Title: Sus scrofa NP_001161104.2 – fructose-1,6-bisphosphatase isozyme 2

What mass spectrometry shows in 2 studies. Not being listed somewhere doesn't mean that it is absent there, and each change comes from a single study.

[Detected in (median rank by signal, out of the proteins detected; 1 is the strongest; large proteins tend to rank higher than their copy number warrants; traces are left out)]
biceps femoris muscle  #78 of 910 (1 study)
triceps brachii muscle  #80 of 950 (1 study)
skeletal muscle  #230 of 1800 (2 studies, 130 to 320)
skeletal muscle (thigh)  #290 of 1700 (1 study)
skeletal muscle (upper arm)  #280 of 1600 (1 study)

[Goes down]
DMD exon 52 deletion vs wild type, younger than 1 week [skeletal muscle of domestic pigs]: 4.4× (n=4)